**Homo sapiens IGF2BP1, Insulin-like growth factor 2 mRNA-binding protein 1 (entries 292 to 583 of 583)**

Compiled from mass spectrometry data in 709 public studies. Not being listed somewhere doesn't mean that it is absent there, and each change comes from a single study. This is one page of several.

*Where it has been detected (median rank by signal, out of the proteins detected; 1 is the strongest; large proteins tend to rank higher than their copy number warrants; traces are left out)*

acute myeloid leukemia cells | rank 1500 of 4300 (1 study)
SNU-387 cells | rank 1800 of 6300 (2 studies, 1500 to 2200)
U-87 MG cells | rank 2000 of 7400 (1 study)
22Rv1 cells | rank 1400 of 3500 (3 studies, 74 to 2200)
CFPAC-1 cells | rank 1100 of 2200 (2 studies, 1000 to 1200)
LS1034 cells | rank 2100 of 7900 (1 study)
myoblasts (Homo sapiens with Zika virus) | rank 1400 of 3300 (1 study)
HUVEC-CS cells | rank 1800 of 5900 (1 study)
DKFZ-BT66 cells | rank 1800 of 5700 (1 study)
ES-2 cells | rank 1700 of 4800 (1 study)
HFF-1 cells | rank 1700 of 4700 (4 studies, 1300 to 2700)
UPMM3 cells | rank 1400 of 3200 (1 study)
mesenchymal stem cells | rank 1400 of 3300 (3 studies, 1100 to 2600)
cardiac fibroblasts | rank 1600 of 3900 (1 study)
foreskin fibroblasts | rank 1400 of 3000 (3 studies, 480 to 1800)
myoblasts | rank 1300 of 2700 (2 studies, 1300 to 1400)
neuroepithelial stem cells | rank 1500 of 3200 (1 study)
OCI-AML3 cells | rank 1900 of 5100 (2 studies, 1800 to 1900)
C1R cells | rank 1200 of 2200 (1 study)
H4 cells | rank 1900 of 5100 (1 study)
podocytes | rank 1400 of 2900 (1 study)
HK-2 cells | rank 1800 of 4600 (2 studies, 1300 to 2400)
BLM cells | rank 2400 of 7700 (1 study)
lymphoma cell lines | rank 2600 of 9100 (1 study)
WPMY-1 cells | rank 1500 of 3100 (1 study)
hTERT RPE-1 cells | rank 2400 of 7800 (2 studies, 2100 to 2700)
Calu-3 cells (Homo sapiens with Severe acute respiratory syndrome coronavirus 2) | rank 2400 of 7400 (3 studies, 1500 to 3400)
dermal fibroblasts | rank 2100 of 5800 (7 studies, 680 to 3200)
cultured cancer cells | rank 2600 of 8300 (1 study)
myospheres | rank 1400 of 2500 (1 study)
HCC827 cells | rank 1900 of 4500 (2 studies, 610 to 3200)
skin fibroblasts | rank 1800 of 3900 (6 studies, 620 to 2900)
OE33 cells | rank 2100 of 5500 (1 study)
coronary artery smooth muscle cells | rank 1700 of 3600 (2 studies, 1400 to 2000)
BT-20 cells | rank 2300 of 6000 (2 studies, 1700 to 2800)
HaCaT cells | rank 2700 of 8400 (1 study)
cancer-associated fibroblasts | rank 2400 of 6700 (2 studies, 1800 to 3100)
HSMM-C3 cells | rank 1900 of 4100 (1 study)
SiHa cells (Homo sapiens with Human papillomavirus type 16) | rank 1900 of 3900 (1 study)
451Lu cells | rank 1900 of 4000 (1 study)
retinal pigment epithelium | rank 2600 of 7100 (1 study)
SK-MEL-28 cells | rank 3200 of 11000 (1 study)
Kasumi-1 cells | rank 2400 of 5900 (1 study)
SCC61 cells | rank 1800 of 3300 (1 study)
skeletal muscle myotubes | rank 1800 of 3300 (1 study)
PANC-1 and stellate cell co-culture | rank 1500 of 2200 (1 study)
cardiac endothelial cells | rank 2900 of 8400 (1 study)
UPMD2 cells | rank 1800 of 3200 (1 study)
dermal microvascular endothelial cells | rank 2600 of 6700 (2 studies, 1100 to 4200)
astrocytes | rank 2200 of 4000 (3 studies, 970 to 2300)
amniotic fluid cells | rank 1800 of 2700 (1 study)
RPE1 cells | rank 2500 of 5100 (2 studies, 2000 to 3000)
UPMM2 cells | rank 1900 of 3000 (1 study)
prostate cancer cells | rank 3500 of 9600 (1 study)
RKO cells | rank 3100 of 7400 (1 study)
HMEC-1 cells | rank 2100 of 3300 (1 study)
lung adenocarcinoma cells | rank 3100 of 7100 (2 studies, 630 to 5500)
HCC1937 cells | rank 2300 of 4100 (1 study)
differentiated neurons | rank 2100 of 3200 (1 study)
hCMEC/D3 cells | rank 2700 of 5500 (2 studies, 1300 to 4100)
pancreatic cancer cell lines | rank 2300 of 3500 (1 study)
metastatic pancreatic ductal adenocarcinoma tumor | rank 3200 of 7000 (1 study)
THP-1 cells (Homo sapiens with Semliki Forest virus) | rank 2700 of 4900 (1 study)
bone marrow stromal stem cells | rank 2400 of 3700 (1 study)
bone marrow mesenchymal progenitor cells | rank 2300 of 3500 (1 study)
lung microvascular endothelial cells | rank 2700 of 4600 (1 study)
MDA-MB-468 cells | rank 3700 of 8200 (2 studies, 2900 to 4400)
SEM cells | rank 3700 of 8100 (1 study)
low-grade serous ovarian carcinoma cell lines | rank 3100 of 5500 (1 study)
ovarian tumor | rank 3900 of 8900 (1 study)
pancreatic neuroendocrine neoplasm | rank 3500 of 7000 (1 study)
SaOS-2 cells | rank 3500 of 7000 (1 study)
HPAF-II cells | rank 3000 of 4900 (1 study)
Capan-2 cells | rank 3000 of 4900 (1 study)
endothelial cells | rank 2900 of 4300 (1 study)
bone marrow mesenchymal stromal cells | rank 3400 of 5800 (1 study)
NCI-H2030 cells | rank 3600 of 6500 (2 studies, 2700 to 4600)
RS4;11 cells | rank 3600 of 5800 (1 study)
MIA PaCa-2 cells | rank 4000 of 6700 (2 studies, 2600 to 5400)
H441 cells | rank 4400 of 7600 (1 study)
OVCAR-3 cells | rank 4400 of 7300 (1 study)
U1 cells (Homo sapiens with Human immunodeficiency virus 1) | rank 4100 of 6400 (1 study)
LS180 cells | rank 5600 of 11000 (1 study)
KG-1a cells | rank 4200 of 6000 (1 study)
U-937 cells | rank 4200 of 6100 (2 studies, 4100 to 4400)
melanoma cells | rank 4700 of 7400 (1 study)
head and neck squamous cell carcinoma tumor | rank 6100 of 9200 (1 study)

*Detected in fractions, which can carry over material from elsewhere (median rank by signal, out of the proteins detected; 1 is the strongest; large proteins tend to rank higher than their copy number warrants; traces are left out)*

HEK293T cells, microsomes | rank 56 of 6400 (1 study)
kidney organoids, extracellular matrix | rank 44 of 3500 (1 study)
kidney organoids, cellular fraction | rank 91 of 4100 (1 study)
HEK293F cells, sucrose cushion pellet | rank 66 of 2000 (1 study)
virions (Zaire ebolavirus with Homo sapiens) | rank 93 of 3300 (1 study)
K562 cells, NP-40-soluble fraction | rank 130 of 5400 (1 study)
HEK293 cells, polysome fractions 9-10 | rank 100 of 2900 (1 study)
H1299 cells, nuclear inclusions | rank 110 of 3300 (1 study)
LAPC-4 cells, extracellular vesicles | rank 140 of 5600 (1 study)
iPSC-derived cortical neurons, insoluble fraction | rank 110 of 3200 (1 study)
KU812 cells, RNA-binding proteome | rank 77 of 1400 (1 study)
Huh7 cells, cytoplasm | rank 160 of 5700 (1 study)
HEK293 cells, polysome fractions 11-20 | rank 110 of 2300 (1 study)
IMR-90 cells, insoluble fraction | rank 200 of 7300 (1 study)
HEK293F cells, cytoplasm | rank 190 of 5700 (1 study)
HEK293F cells, nucleus | rank 180 of 5100 (1 study)
Huh7 cells, polysomes (Homo sapiens with Poliovirus) | rank 87 of 990 (1 study)
Huh7 cells, polysomes | rank 87 of 990 (1 study)
K562 cells, lysosomal insoluble fraction | rank 170 of 3600 (1 study)
Huh7 cells, polysomes (Homo sapiens with Zika virus) | rank 88 of 960 (1 study)
NCCIT cells, membranes | rank 170 of 3400 (1 study)
rhabdomyosarcoma cells, membranes | rank 200 of 4500 (1 study)
Huh7 cells, polysomes (Homo sapiens with Dengue virus) | rank 90 of 880 (1 study)
HEK293T cells, polyG inclusions | rank 77 of 520 (1 study)
Expi293F cells, extracellular vesicles | rank 190 of 2900 (1 study)
fibroblasts, ribosomes | rank 76 of 400 (1 study)
HEK293 cells, Sarkosyl-soluble fraction | rank 220 of 3300 (1 study)
HEK293F cells, microsomes | rank 240 of 3500 (1 study)
NGP cells, plasma membrane | rank 300 of 5500 (1 study)
fetal cortex cerebroids, soluble ECM fraction | rank 220 of 2800 (1 study)
HL-60 cells, nucleus | rank 160 of 1300 (1 study)
HEK293F cells, cytosol | rank 230 of 2900 (1 study)
HEK293 cells, exported nanoparticle-condensate complexes | rank 220 of 2500 (1 study)
fibroblasts, organelles | rank 390 of 6700 (1 study)
Jurkat cells, nucleus | rank 210 of 1900 (1 study)
HEK293 cells, nucleoplasm | rank 300 of 3700 (2 studies, 120 to 470)
fibroblasts, organelles (Homo sapiens with Murine respirovirus) | rank 400 of 6700 (1 study)
HEK293T cells, FUS droplets | rank 240 of 2400 (1 study)
HepG2 cells, mitochondria | rank 210 of 1700 (1 study)
Huh7 cells, nucleus | rank 350 of 4200 (1 study)
REH cells, nucleus | rank 210 of 1400 (1 study)
Caco-2 cells, culture medium | rank 260 of 2000 (1 study)
HAP1 cells, nucleus | rank 310 of 2400 (1 study)
trophectoderm stem cells, nanovesicles | rank 300 of 2100 (1 study)
Caco-2 cells, membranes | rank 340 of 2600 (1 study)
16HBE14o- cells, microvesicles | rank 410 of 3800 (1 study)
endothelial cell-pericyte junctions, cell-cell junctions | rank 170 of 630 (1 study)
HEK293T cells, extracellular vesicles | rank 320 of 2100 (3 studies, 280 to 690)
fetal cortex cerebroids, cellular CHAPS-soluble fraction | rank 360 of 2700 (1 study)
iPSC-derived cardiac fibroblast matrix, decellularized extracellular matrix | rank 560 of 5700 (1 study)
KBM-7 cells, chromatin | rank 440 of 3200 (1 study)
naive pluripotent stem cells, chromatin | rank 590 of 5600 (1 study)
K562 cells, lysosomes | rank 480 of 3700 (1 study)
iPSC-derived motor neurons, synaptosomes | rank 460 of 3300 (1 study)
HEK293 cells, cytosol | rank 470 of 3500 (1 study)
HEK293 cells, culture medium | rank 400 of 2500 (1 study)
C-33 A cells, cytoplasm | rank 390 of 2300 (1 study)
HEK293 cells, mitochondria | rank 460 of 3100 (6 studies, 180 to 660)
IMR-5 cells, plasma membrane | rank 560 of 4500 (1 study)
MIHA cells, extracellular vesicles | rank 360 of 1800 (1 study)
induced pluripotent stem cells, mitochondria-enriched membranes | rank 500 of 3300 (1 study)
Caco-2 cells, extracellular vesicles | rank 370 of 1700 (1 study)
RPE1 cells, chromatin | rank 630 of 4600 (1 study)
NLF cells, plasma membrane | rank 650 of 4300 (1 study)
HEK293 cells, chromatin | rank 670 of 4500 (1 study)
neuroblastoma xenograft, plasma membrane | rank 700 of 4400 (1 study)
Kelly cells, plasma membrane | rank 640 of 3400 (1 study)
T128 cells, cell surface | rank 590 of 2800 (1 study)
16HBE14o- cells, microvesicles (Homo sapiens with Mycobacteroides abscessus) | rank 760 of 4500 (1 study)
HEK293 cells, soluble fraction | rank 780 of 4300 (1 study)
JEG-3 cells, extracellular vesicles | rank 480 of 1600 (1 study)
NB-EBC1 cells, plasma membrane | rank 870 of 5000 (1 study)
A549 cells, early endosomes (Homo sapiens with Influenza A virus) | rank 1100 of 7400 (1 study)
fibroblasts, nucleus (Homo sapiens with Murine respirovirus) | rank 1000 of 6600 (1 study)
fibroblasts, nucleus | rank 1100 of 6600 (1 study)
engineered vascular tissue, ECM-enriched extract (guanidine) | rank 1200 of 7800 (1 study)
SK-N-BE(2)-C cells, plasma membrane | rank 1100 of 4900 (1 study)
fibroblasts, cytosol | rank 1400 of 6100 (1 study)
fibroblasts, cytosol (Homo sapiens with Murine respirovirus) | rank 1400 of 5900 (1 study)
A549 cells, late endosomes (Homo sapiens with Influenza A virus) | rank 1500 of 7200 (1 study)
iPSC-derived astrocytes, extracellular vesicles (Homo sapiens with JC polyomavirus) | rank 1100 of 3600 (1 study)
engineered vascular tissue, soluble extract | rank 2200 of 8100 (1 study)

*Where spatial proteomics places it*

nucleus | NCI-H1568 cells, NCI-H1975 cells, NCI-H2009 cells, NCI-H727 cells, MRC-5 cells
high-density nucleosol, including ribosome | HCC827 cells, MCF7 cells, NCI-H322 cells
ribosome | iNeurons, CFBE41o- cells

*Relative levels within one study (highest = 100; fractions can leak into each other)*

liver cancer cell lines 100, bone cancer cell lines 81, soft tissue cancer cell lines 72, esophagus cancer cell lines 29, down to autonomic ganglia cancer cell lines 7
CAL-51 cells 100, HCC1143 cells 19, BT-20 cells 14, MDA-MB-157 cells 10, down to T47D cells 8
neural progenitor cells 100, induced pluripotent stem cells 71, cortical neurons 29
embryoid bodies 100, induced pluripotent stem cells 74, foreskin fibroblasts 15
induced pluripotent stem cells 100, HT-29 cells 7, RKO cells 4
embryoid bodies 100, embryonic stem cells 86, foreskin fibroblasts 39
embryoid bodies 100, embryonic stem cells 97, foreskin fibroblasts 35
REH cells cell surface 100, EBV B lymphoblastoid cells cell surface 36
HEL92.1.7 cells 100, PLB-985 cells 86, NB4 cells 79, SIG-M5 cells 71, down to UT-7 cells 1
A375 cells 100, G-361 cells 90, SK-MEL-3 cells 56, RPMI-7951 cells 22, down to SK-MEL-1 cells 9
KYSE-270 cells 100, SU.86.86 cells 1
2102Ep cells 100, embryonic stem cells 93, foreskin fibroblasts 3
Caco-2 cells membranes 100
MKN cells 100, HFE cells 90
induced pluripotent stem cells 100, iPSC-derived endothelial cells 68, HUVEC 18
fractions of trophectoderm stem cells: nanovesicles 100, whole 80, extracellular vesicles 34
HEK293T cells 100, Jurkat cells 23, CAL-33 cells 5, SK-N-AS cells 1
HEK293T cells 100, RPE1 cells 9, U2OS cells 3, HCT116 cells 2
HepG2 cells 100, Huh7 cells 97, Hep3B cells 79, HuH-6 cells 75, down to SNU-387 cells 6
K562 cells 100, LPS141 cells 57, Jurkat cells 17, SK-MEL-147 cells 16, down to NCI-H2030 cells 2
PANC-1 cells 100, Panc 10.05 cells 1, SW1990 cells 1
HepG2 cells 100, K562 cells 96, A549 cells 41, HEK293 cells 37, down to MCF7 cells 1
HepG2 cells 100, Huh7 cells 97, Hep3B cells 79, Huh-6 cells 74, down to SNU-387 cells 6
astrocytes 100, GIN8 cells 25, GIN28 cells 4
astrocytes membranes 100, GIN8 cells membranes 33
A2780 cells 100, IGROV1 cells 57, JHOC-5 cells 34, ES-2 cells 22
K562 cells 100, MOLM-16 cells 37, NOMO-1 cells 19
fractions of HEK293T cells: microsomes 100, whole 31, REEP5-positive ER membrane vesicles 25
fractions of HEK293T cells: microsomes 100, whole 25, SEC61b-positive ER membrane vesicles 24

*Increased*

long-term zinc treatment vs untreated, in human 22Rv1 prostate cancer cells: 4.6× (n=3)
PeS-9 (4 µM, 48 h) vs DMSO vehicle, in human 22Rv1 prostate cancer cells: 2.2× (n=3)
dBET6-resistant vs parental, in human A1847 ovarian cancer cells: 2.2× (n=4)
thalidomide-degrader-resistant vs parental, in human A1847 ovarian cancer cells: 2.1× (n=4)
actinomycin D + nutlin-3a vs untreated, in human A549 lung carcinoma cells (lysate): 1.6× (n=3)
SARS-CoV-2 infection vs mock, in primary human brain astrocytes cultured from healthy cortical tissue: 2× (n=3)
HIV-1 and SARS-CoV-2 co-infection vs mock, in primary human brain astrocytes cultured from healthy cortical tissue: 2.2× (n=3)
50 µM morphine (24 h) vs untreated, in extracellular vesicles released by primary human brain microvascular endothelial cells grown in culture: 2.1× (n=3)
miR-497-5p mimic vs negative control mimic, in human HCT116 colorectal cancer cells: 1.7× (n=3)
SMARCA4 knockdown vs control, in human HDMB03 Group 3 medulloblastoma cells: quantified only in SMARCA4 knockdown (n=4)
HNF4A DNA-binding domain deletion vs wild type, at day 16, in immature hepatocytes (day 16 of differentiation) derived from human embryonic stem cells: 1.7× (n=4)
MERS-CoV infection (24 h) vs mock, in human Huh7 hepatoma cells: 1.3× (n=3)
poliovirus (4 h) vs mock, in polysomes isolated from human Huh7 cells: 1.5× (n=3)
day 4 vs day 0 of neuronal differentiation, in H9 human embryonic stem cells differentiating into induced neurons by NGN2 induction: 1.7× (n=2)
day 6 vs day 0 of neuronal differentiation, in H9 human embryonic stem cells differentiating into induced neurons by NGN2 induction: 2× (n=2)
day 8 vs day 0 of neuronal differentiation, in H9 human embryonic stem cells differentiating into induced neurons by NGN2 induction: 1.7× (n=2)
day 10 vs day 0 of neuronal differentiation, in H9 human embryonic stem cells differentiating into induced neurons by NGN2 induction: 1.4× (n=2)
day 12 vs day 0 of neuronal differentiation, in H9 human embryonic stem cells differentiating into induced neurons by NGN2 induction: 2.1× (n=2)
iPSC 201B7 vs parental dermal fibroblasts, in human induced pluripotent stem cells 201B7 vs human dermal fibroblasts HDF1388 in culture: 12× (n=3)
JC polyomavirus infection (day 14) vs mock infection, in small extracellular vesicles from the supernatant of human iPSC-derived astrocytes: 1.6× (n=4)
JC polyomavirus infection (day 21) vs mock infection, in small extracellular vesicles from the supernatant of human iPSC-derived astrocytes: 1.7× (n=4)
JC polyomavirus infection (day 28) vs mock infection, in small extracellular vesicles from the supernatant of human iPSC-derived astrocytes: 1.5× (n=4)
chronic BRAF-inhibitor resistant vs parental, both DMSO-treated, in human K029A melanoma cells: 2× (n=3)
lymphocyte-rich hepatocellular carcinoma vs adjacent normal tissue, in formalin-fixed paraffin-embedded liver tissue from patients with hepatocellular carcinoma: 2.3× (n=13)
doxycycline-induced expanded PABPN1 (Ala16) vs vehicle, in cytosolic fraction of human MB135 myoblasts with inducible PABPN1 Ala16: 3.5× (n=3)
doxycycline-induced expanded PABPN1 (Ala16) vs vehicle, in soluble nuclear fraction of human MB135 myoblasts with inducible PABPN1 Ala16: 4× (n=3)
day 21 neural stem cells vs day 0 iPSCs, in 3D neural stem cell spheroids derived from human SBAD2 iPSCs by neural induction vs human SBAD2 induced pluripotent stem cells: 1.9× (n=5)
500 nM decitabine vs untreated, in human SKOV3-IP1 ovarian cancer cells: quantified only in decitabine (n=3)
8 days vs 0 min of differentiation, in human pluripotent stem cells differentiating into cerebral organoids: 1.3× (n=4)

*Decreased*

day 70 vs day 0 of differentiation, in human cerebral organoids derived from stem cells: 1.7× (n=4)
day 120 vs day 0 of differentiation, in human cerebral organoids derived from stem cells: 1.9× (n=4)
neurons vs neural progenitor cells, in cortical neurons differentiated from human induced pluripotent stem cells vs neural progenitor cells differentiated from human induced pluripotent stem cells: 3.5× (n=6)
cortical organoids (IDMA medium) vs undifferentiated iPSCs, in 10-week cortical organoids differentiated from human induced pluripotent stem cells vs human induced pluripotent stem cells (UCLiOO017-A-1 line): 21× (n=3)
cortical organoids (BrainPhys medium) vs undifferentiated iPSCs, in 10-week cortical organoids differentiated from human induced pluripotent stem cells vs human induced pluripotent stem cells (UCLiOO017-A-1 line): 12× (n=3)
30 days of differentiation vs undifferentiated stem cells, in human neocortex-derived neuroepithelial stem cell cultures: 2.3× (n=3)
60 days of differentiation vs undifferentiated stem cells, in human neocortex-derived neuroepithelial stem cell cultures: 5.1× (n=3)
90 days of differentiation vs undifferentiated stem cells, in human neocortex-derived neuroepithelial stem cell cultures: 5.5× (n=3)
120 days of differentiation vs undifferentiated stem cells, in human neocortex-derived neuroepithelial stem cell cultures: 1.9× (n=2)
doxycycline-induced EWSR1-ERG knockdown vs untreated, in human EW-3 Ewing sarcoma cells with doxycycline-inducible EWSR1-ERG shRNA: 1.5× (n=3)
gefitinib-resistant HCC827/GR vs parental HCC827, in human HCC827 lung adenocarcinoma cells: 1.5× (n=3)
LYSET knockout vs wild type, in lysosomes purified from human HEK293T cells: 1.6× (n=3)
PHLDA1 silencing vs control shRNA, in human IMR-32 neuroblastoma cells stably transduced with shRNA lentivirus: 1.7× (n=5)
day 40 neurons vs undifferentiated iPSCs, in human iPSC-derived NGN2-induced glial-free excitatory neurons (igNeurons) differentiated from iPSCs: 3.5× (n=3)
day 60 vs day 5 of maturation, wild type, in human iPSC-derived cardiomyocytes: 2.5× (n=3)
day 60 vs day 5 of maturation, cTnC D65A mutant, in human iPSC-derived cardiomyocytes: 4.8× (n=3)
passage 0 vs day 17 of differentiation, in human induced pluripotent stem cells differentiated into keratinocytes in culture: 1.6× (n=5)
LIN28A shRNA knockdown vs scrambled shRNA, in human imatinib-resistant ImR K562 cells transduced with shRNA: 1.3× (n=3)
day 34 vs day 22 of differentiation, in kidney organoids differentiated from human induced pluripotent stem cells: 2.2× (n=3)
CL1-5 cell line vs CL1-0 cell line, in membrane proteins from human lung adenocarcinoma cell lines: 1.6× (n=3)
cisplatin-resistant vs cisplatin-sensitive, in human MDA-MB-231 triple-negative breast cancer cells: 2.8× (n=3)
cisplatin-resistant vs cisplatin-sensitive, in human MDA-MB-231 triple-negative breast cancer cells: 2.1× (n=3)
differentiation medium vs proliferation medium, in immortalized human skeletal muscle cells (7304.1 line) in differentiation medium vs immortalized human skeletal muscle cells (7304.1 line) in proliferation medium: 1.9× (n=3)
day 120 vs day 40 in hSYN1::dTomato+ neurons, in hSYN1::dTomato-positive cells FACS-sorted from telencephalic organoids grown from human H9 dual reporter stem cells: 4.4× (n=3)
radioresistant OE33R vs parental radiosensitive OE33P, in human OE33 oesophageal adenocarcinoma cells: 2× (n=4)
day 59 duct-like organoids vs day 13 pancreatic progenitors, in pancreatic cells differentiated in vitro from human embryonic stem cell line HUES8: 1.4× (n=3)
day 60 vs day 40, in intact dorsal forebrain-enriched telencephalic organoids grown from human H9 embryonic stem cells: 1.4× (n=3)
day 90 vs day 60, in intact dorsal forebrain-enriched telencephalic organoids grown from human H9 embryonic stem cells: 1.5× (n=3)
TNF plus cycloheximide (24 h) vs before treatment, in culture supernatant of human THP-1 cells: 2.6× (n=4)

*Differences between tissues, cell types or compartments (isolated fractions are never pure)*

embryonal carcinoma cells vs foreskin fibroblasts, in Homo sapiens: 33× higher (n=3)
nucleus vs cytoplasm in mock-infected cells, in Homo sapiens cultured cells: 3.1× higher (n=4)
embryonic stem cells vs foreskin fibroblasts, in Homo sapiens: 28× higher (n=3)
fibroblasts vs embryonic stem cells, in Homo sapiens: 11× lower (n=3)
fibroblasts vs iPSCs, in Homo sapiens: 4.8× lower (n=3)
foreskin fibroblasts vs H9 embryonic stem cells, in Homo sapiens: 2.2× lower (n=3)
foreskin fibroblasts vs HS980 embryonic stem cells, in Homo sapiens: 2.8× lower (n=3)
immortalized HCMEC/D3 cells vs primary HBMVEC, in Homo sapiens: 3× lower (n=3)
microsomes vs cell lysate, in human HEK293T cells expressing cleavable epitope-tagged REEP5: 3.1× higher (n=3)
microsomes vs cell lysate, in human HEK293T cells expressing cleavable epitope-tagged SEC61b: 3.9× higher (n=3)
HepG2 cells vs PH5CH hepatocytes, in Homo sapiens: 6.9× higher (n=3)
HLE cells vs PH5CH hepatocytes, in Homo sapiens: 2.1× higher (n=3)
HT-29 cells vs iPSCs, in Homo sapiens: 14× lower (n=3)
HUVECs vs iPSCs, in Homo sapiens: 5.4× lower (n=3)
neurites vs somata, wild-type ZNF804A, in Homo sapiens iPSC-derived cortical neurons: 1.8× lower (n=5)
MCF-7 vs HEK293 cells, in Homo sapiens: 62× lower (n=3)
RKO cells vs iPSCs, in Homo sapiens: 22× lower (n=3)
SCC-25 cells vs HSC-6 cells, in Homo sapiens: 3.9× lower (n=3)
spinal cord vs cerebral cortex, in formalin-fixed paraffin-embedded mid-gestation human fetal brain tissue (14-16 gestational weeks): quantified only in cortex (n=6)
small extracellular vesicles vs cell lysate, in human SW480 colorectal cancer cells: quantified only in SW480 lysate (n=3)
large extracellular vesicles vs cell lysate, in human SW620 colorectal cancer cells: 5.7× lower (n=3)
extracellular vesicles vs whole cell lysate, in Homo sapiens trophectoderm stem cells: 2.2× lower (n=6)

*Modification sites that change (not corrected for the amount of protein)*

K280 acetylation (Q9NZI8): HDAC3 knockout with catalytically inactive HDAC3 vs wild type, in human HAP1 cells: 1.5× higher (n=3)
K345 acetylation (Q9NZI8): HDAC3 knockout with catalytically inactive HDAC3 vs wild type, in human HAP1 cells: 2× higher (n=3)
K450 acetylation (Q9NZI8): HDAC3 knockout with catalytically inactive HDAC3 vs wild type, in human HAP1 cells: 1.4× higher (n=3)
K66 acetylation (Q9NZI8): HDAC3 knockout with catalytically inactive HDAC3 vs wild type, in human HAP1 cells: 2.6× higher (n=3)
S181 phosphorylation (Q9NZI8): okadaic acid vs untreated, in human retinal pigment epithelial cells: 1.5× lower (n=3)
S181 phosphorylation (Q9NZI8): differentiated adipocytes (solvent) vs preadipocytes, in differentiated human SGBS adipocytes at day 12 vs human SGBS preadipocytes: 1.9× lower (n=4)
S181 phosphorylation (Q9NZI8): 4 days vs 0 min of differentiation, in human pluripotent stem cells differentiating into cerebral organoids: 1.3× higher (n=4)
S181 phosphorylation (Q9NZI8): 8 days vs 0 min of differentiation, in human pluripotent stem cells differentiating into cerebral organoids: 1.4× higher (n=4)
S569 phosphorylation (Q9NZI8): vvDD-IL2 vaccinia virus infection vs mock, in human PANC-1 pancreatic carcinoma cells: 10× higher (n=4)
S73 phosphorylation (Q9NZI8): 30 min anti-IgM stimulation vs unstimulated, both with DMSO solvent, in human BL-2 Burkitt lymphoma cells: 1.8× lower (n=2)
S73 phosphorylation (Q9NZI8): 4 days vs 0 min of differentiation, in human pluripotent stem cells differentiating into cerebral organoids: 1.4× lower (n=4)